**Hdgf – Hepatoma-derived growth factor in Mus musculus (entries 1 to 248 of 496)**

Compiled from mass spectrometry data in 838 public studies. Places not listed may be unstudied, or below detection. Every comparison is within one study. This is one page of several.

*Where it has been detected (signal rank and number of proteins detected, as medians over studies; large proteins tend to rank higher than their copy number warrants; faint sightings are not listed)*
preMegE bone marrow progenitors — #100 of 4200 (1 study)
inhibitory forebrain neurons — #100 of 3800 (1 study)
preCFU-E bone marrow progenitors — #120 of 4400 (1 study)
E0771 cells — #140 of 6000 (1 study)
pancreatic cancer cells — #200 of 7100 (1 study)
pluripotent stem cells — #200 of 7000 (1 study)
liver sinusoidal endothelial cells — #230 of 6500 (1 study)
small cell lung cancer cells — #220 of 5700 (1 study)
Renca cells — #88 of 920 (1 study)
activated splenocytes — #210 of 5000 (1 study)
BV-2 cells — #230 of 6000 (5 studies, 160 to 440)
muscle stem cells — #230 of 5900 (2 studies, 120 to 330)
mast cells — #260 of 6600 (1 study)
Hoxb8 progenitor cells — #220 of 4800 (1 study)
iKras PDAC cells — #230 of 5100 (1 study)
peritoneal exudate cells — #220 of 4700 (1 study)
neural retina — #260 of 6200 (2 studies, 240 to 290)
renal proximal tubule cells — #150 of 2000 (1 study)
LSK hematopoietic stem and progenitor cells — #130 of 1500 (1 study)
orthotopic ovarian tumor — #110 of 930 (1 study)
CGR8 cells — #280 of 6000 (1 study)
Ba/F3 cells — #250 of 4900 (3 studies, 230 to 430)
BMA3.1A7 cells — #270 of 5500 (1 study)
B cells — #280 of 6000 (3 studies, 240 to 1200)
blood basophils — #220 of 3700 (1 study)
marginal zone B cells — #260 of 4900 (1 study)
spleen B cells — #280 of 5900 (2 studies, 240 to 330)
splenic marginal zone B cells — #260 of 4900 (1 study)
embryonic cerebral cortex — #300 of 6200 (2 studies, 280 to 310)
pancreatic epithelial cells — #280 of 5400 (1 study)
B16-F10 cells — #330 of 7400 (1 study)
NIH-3T3 cells — #260 of 4300 (9 studies, middle half 170 to 390)
glomeruli — #390 of 9700 (1 study)
dentate gyrus granule cell layer — #240 of 3700 (1 study)
glomerular endothelial cells — #250 of 4000 (1 study)
ML-1 cells — #340 of 7000 (1 study)
cortical GFP-negative cells — #250 of 3900 (2 studies, 220 to 290)
blood progenitor cells — #380 of 8300 (1 study)
retina — #240 of 3000 (16 studies, middle half 220 to 340)
hematopoietic progenitor cells — #360 of 6600 (1 study)
spleen T cells — #270 of 3300 (1 study)
Hoxb8-FL cells — #240 of 2600 (1 study)
podocytes — #350 of 5500 (2 studies, 200 to 490)
tenocytes — #370 of 6200 (1 study)
NSC-34 cells — #380 of 6300 (1 study)
forebrain excitatory neurons — #320 of 4700 (1 study)
peritoneal macrophages — #390 of 6800 (1 study)
cancer-associated fibroblasts — #360 of 5500 (1 study)
bone marrow pro/pre-B cells — #310 of 4200 (1 study)
thymus — #440 of 7800 (3 studies, 360 to 480)
ovary — #410 of 6900 (2 studies, 400 to 420)
skin fibroblasts — #370 of 5400 (1 study)
LM3 cells — #380 of 5800 (1 study)
CD4+ T cells — #400 of 6100 (9 studies, middle half 270 to 660)
spleen — #400 of 6100 (13 studies, middle half 280 to 640)
J774A.1 cells — #400 of 5900 (1 study)
MC3T3 cells — #110 of 480 (1 study)
neuroblastoma tumor — #470 of 8200 (2 studies, 340 to 600)
cortical projection neurons — #200 of 1400 (1 study)
retinal progenitor cells — #360 of 4700 (1 study)
RAW264.7 cells — #320 of 3800 (6 studies, 200 to 760)
microglia — #390 of 5600 (10 studies, middle half 320 to 690)
embryonic stem cells — #370 of 4900 (26 studies, middle half 280 to 690)
leukemia stem cells — #410 of 6100 (2 studies, 210 to 610)
kidney glomerulus — #500 of 8800 (1 study)
fetal liver HSPCs — #330 of 3800 (1 study)
MutuDC cells — #430 of 6400 (1 study)
MEF cells — #390 of 5100 (1 study)
lung fibroblasts — #460 of 7100 (1 study)
small intestine — #400 of 5200 (3 studies, 340 to 710)
lineage-negative bone marrow cells — #350 of 4000 (1 study)
natural killer cells — #380 of 4600 (2 studies, 360 to 390)
hematopoietic stem cells — #220 of 1500 (3 studies, 200 to 440)
pre-B cells — #310 of 3000 (2 studies, 240 to 380)
kidney medullary cells — #380 of 4200 (1 study)
paw skin — #490 of 6900 (2 studies, 480 to 490)
Th2 cells — #500 of 7200 (2 studies, 490 to 510)
mIMCD-3 cells — #420 of 5100 (2 studies, 420 to 430)
embryo head — #520 of 7400 (1 study)
blastocyst — #390 of 4200 (5 studies, 140 to 1100)
naive CD8+ T cells — #420 of 4700 (2 studies, 250 to 580)
lymph node T cells — #510 of 7000 (1 study)
CD8+ T cells — #490 of 6500 (15 studies, middle half 410 to 540)
KPK cells — #380 of 3700 (1 study)
AML cells — #480 of 5600 (1 study)
C2C12 myoblasts — #260 of 1700 (1 study)
GT1-7 cells — #390 of 3700 (1 study)
activated B cells — #570 of 7800 (2 studies, 490 to 650)
LLC cells — #480 of 5500 (1 study)
pancreatic cancer organoids — #460 of 5100 (1 study)
rod photoreceptors — #210 of 1100 (1 study)
induced regulatory T cells — #410 of 3800 (1 study)
large intestine — #560 of 7300 (1 study)
CLU177 cells — #420 of 4100 (1 study)
AML12 cells — #430 of 4100 (3 studies, 250 to 650)
immortalized bone marrow-derived macrophages — #450 of 4400 (5 studies, 270 to 520)
IMG microglial cells — #590 of 7700 (2 studies, 580 to 610)
neocortex — #490 of 5100 (1 study)
cardiac endothelial cells — #320 of 2100 (1 study)
pelvis — #550 of 6100 (1 study)
activated T cells — #340 of 2300 (1 study)
mammary tumor cells — #370 of 2800 (2 studies, 310 to 430)
neural stem cells — #420 of 3600 (4 studies, 170 to 570)
embryonic fibroblasts — #490 of 4800 (26 studies, middle half 370 to 610)
MPC3 cells — #360 of 2500 (1 study)
cortical cultures — #380 of 2700 (2 studies, 170 to 590)
calvarial osteoblasts — #510 of 4800 (1 study)
abscess interface (Mus musculus with Staphylococcus aureus) — #340 of 2200 (1 study)
Paneth cells (Mus musculus with Salmonella enterica) — #500 of 4600 (1 study)
head — #560 of 5800 (1 study)
forearm bone — #590 of 6400 (1 study)
Neuro-2a cells — #620 of 6900 (3 studies, 540 to 1200)
RAW264.7 cells (Mus musculus with Streptococcus suis) — #400 of 2800 (1 study)
bEnd.3 cells — #550 of 5300 (2 studies, 490 to 610)
naive CD4+ T cells — #360 of 2300 (2 studies, 340 to 380)
pancreatic islets — #580 of 5700 (6 studies, 540 to 1600)
femur — #470 of 3700 (2 studies, 450 to 480)
splenic CD4+ T cells — #320 of 1700 (1 study)
B16 cells — #570 of 5600 (1 study)
Paneth cells — #520 of 4600 (1 study)
seminal vesicle — #180 of 560 (1 study)
cerebellum — #460 of 3500 (12 studies, middle half 340 to 800)
mesangial cells — #460 of 3500 (1 study)
round spermatids — #620 of 6100 (2 studies, 380 to 870)
pericytes — #560 of 5000 (1 study)
intestine — #620 of 6000 (4 studies, 430 to 1700)
cortical astrocytes — #510 of 3900 (2 studies, 450 to 560)
diaphragm — #640 of 6100 (1 study)
lung neutrophils — #520 of 4000 (2 studies, 320 to 720)
embryo — #620 of 5700 (1 study)
blood myeloid cells — #640 of 6000 (1 study)
Pfa1 cells — #530 of 4100 (1 study)
lung — #590 of 5000 (21 studies, middle half 470 to 840)
forebrain — #580 of 4700 (2 studies, 420 to 730)
intestinal organoids — #570 of 4600 (3 studies, 420 to 700)
cultured microglia — #710 of 7000 (1 study)
Hoxb8-derived neutrophils — #530 of 3900 (1 study)
spinal cord stem cell cultures — #600 of 4900 (1 study)
3T3-L1 adipocytes — #460 of 3000 (1 study)
peritoneal mast cells — #580 of 4700 (1 study)
peripheral nerve — #460 of 2900 (1 study)
C2C12 cells — #670 of 6100 (2 studies, 600 to 740)
pancreas — #720 of 7000 (3 studies, 570 to 780)
Hoxb8-derived macrophages — #620 of 5100 (2 studies, 530 to 720)
subcutaneous white adipose tissue — #680 of 6100 (3 studies, 680 to 1700)
distal colon — #670 of 6000 (1 study)
dorsal root ganglion — #770 of 7900 (3 studies, 520 to 880)
reprogrammed hepatocytes — #540 of 3800 (1 study)
splenic red pulp macrophages — #700 of 6400 (1 study)
kidney abscess (Mus musculus with Staphylococcus aureus) — #400 of 2100 (1 study)
fibroblasts — #700 of 6400 (2 studies, 390 to 1000)
RIL-175 cells — #390 of 1900 (1 study)
cardiac outflow tract — #710 of 6200 (1 study)
olfactory bulb — #540 of 3600 (3 studies, 410 to 980)
kidney tubules — #700 of 6100 (2 studies, 630 to 770)
Pfa1 embryonic fibroblasts — #400 of 1900 (1 study)
primary hepatocytes — #640 of 4900 (2 studies, 460 to 810)
testis — #660 of 5200 (9 studies, middle half 630 to 870)
glomerulus — #600 of 4200 (5 studies, 430 to 1600)
NCU10K cells — #550 of 3600 (1 study)
stomach — #800 of 7700 (3 studies, 650 to 870)
lung adenocarcinoma cells — #690 of 5500 (1 study)
jejunum — #620 of 4500 (4 studies, 550 to 1500)
EpH4 cells — #400 of 1800 (1 study)
gonadal adipose tissue — #750 of 6400 (1 study)
colon (Mus musculus with Citrobacter rodentium) — #640 of 4700 (1 study)
trachea — #340 of 1300 (1 study)
cecum — #620 of 4200 (1 study)
cytotoxic T cells — #780 of 6600 (5 studies, 760 to 860)
MH22a cells — #760 of 6300 (1 study)
posterior presomitic mesoderm — #820 of 7400 (1 study)
hepatoma cells — #900 of 8600 (1 study)
gastruloids — #690 of 5000 (1 study)
proximal colon — #750 of 5900 (1 study)
muscle-tendon junction — #580 of 3400 (1 study)
C2C12 myotubes — #720 of 5400 (2 studies, 690 to 760)
cortical cultures (Mus musculus with Human alphaherpesvirus 1) — #630 of 4100 (1 study)
brain endothelial cells — #550 of 3100 (7 studies, 310 to 1000)
γδT17 cells — #780 of 6100 (1 study)
muscle — #590 of 3500 (2 studies, 380 to 800)
dorsal root ganglion macrophages — #430 of 1900 (1 study)
morula — #570 of 3300 (3 studies, 320 to 1600)
neural progenitor cells — #490 of 2400 (3 studies, 200 to 500)
bone marrow — #670 of 4400 (4 studies, 340 to 870)
lung tumor — #710 of 5000 (2 studies, 590 to 840)
Th17 cells — #690 of 4600 (2 studies, 340 to 1000)
bone marrow inflammatory monocytes — #840 of 6700 (1 study)
sciatic nerve — #770 of 5500 (6 studies, 410 to 1600)
anterior presomitic mesoderm — #910 of 7500 (1 study)
spinal cord neural stem cells — #770 of 5400 (1 study)
macrophages — #780 of 5500 (2 studies, 670 to 890)
thoracic aorta — #940 of 7900 (1 study)
bone marrow-derived dendritic cells — #580 of 2900 (2 studies, 550 to 610)
lens — #600 of 3100 (2 studies, 480 to 720)
spermatogonia — #840 of 5900 (2 studies, 500 to 1200)
somites — #970 of 7500 (1 study)
hippocampal CA pyramidal cell layer — #680 of 3800 (1 study)
alveolar type 2 cells — #690 of 3700 (1 study)
gonadal white adipocytes — #980 of 7600 (1 study)
cortex — #570 of 2500 (5 studies, 520 to 1500)
midbrain — #800 of 5100 (1 study)
astrocytes — #930 of 6800 (2 studies, 790 to 1100)
skin — #580 of 2600 (4 studies, 440 to 990)
calvaria — #770 of 4600 (1 study)
Y1 cells — #660 of 3400 (1 study)
bone marrow neutrophils — #730 of 4000 (3 studies, 320 to 790)
sublingual gland — #720 of 3900 (1 study)
colon crypt stem cells — #460 of 1600 (1 study)
osteoclasts — #680 of 3400 (1 study)
colonic mucus — #460 of 1500 (1 study)
T cells — #850 of 5100 (4 studies, 320 to 1300)
pancreatic beta cells — #620 of 2700 (2 studies, 460 to 780)
bone marrow monocytes — #760 of 4100 (1 study)
ear dermis — #530 of 2000 (1 study)
lung tumor-derived cells — #510 of 1800 (1 study)
liver — #820 of 4500 (94 studies, middle half 590 to 1000)
KP-1 cells — #740 of 3600 (1 study)
colon epithelial cells — #960 of 5800 (4 studies, 390 to 1600)
liver endothelial cells — #810 of 4100 (1 study)
Hepa 1-6 cells — #990 of 6100 (2 studies, 930 to 1100)
N9 microglia — #1000 of 6300 (1 study)
ventral tegmental area — #730 of 3200 (1 study)
lens fiber cells — #620 of 2300 (1 study)
oocytes — #810 of 3900 (2 studies, 420 to 1200)
cardiomyocytes — #970 of 5500 (3 studies, 920 to 1800)
kidney — #940 of 5100 (25 studies, middle half 700 to 1000)
synovial fluid — #580 of 2000 (1 study)
frontal cortex — #870 of 4200 (3 studies, 650 to 1100)
cornea — #420 of 1000 (2 studies, 270 to 580)
soleus muscle — #910 of 4500 (6 studies, 380 to 1600)
colon absorptive progenitor cells — #550 of 1600 (1 study)
thalamus — #1300 of 8800 (1 study)
preosteoclasts — #1000 of 5600 (1 study)
cortical neurons — #960 of 4900 (9 studies, middle half 680 to 1500)
muscle satellite cells — #720 of 2700 (1 study)
gastrocnemius muscle — #770 of 3100 (6 studies, 240 to 1600)
cortico-hippocampal neurons — #870 of 3800 (1 study)
left ventricle — #970 of 4700 (6 studies, 760 to 2300)
brainstem — #1000 of 5000 (2 studies, 980 to 1000)
colon enterocytes — #550 of 1500 (1 study)
T-cell blasts — #920 of 4100 (1 study)
alveolar macrophages — #910 of 4000 (1 study)
intestinal epithelial cells — #1200 of 7300 (1 study)
colon tuft cells — #420 of 830 (1 study)
colon — #830 of 3300 (12 studies, middle half 500 to 980)
hepatocytes — #1100 of 5300 (4 studies, 300 to 1800)
spermatocytes — #1200 of 7000 (1 study)
bone marrow-derived macrophages — #870 of 3600 (13 studies, middle half 770 to 970)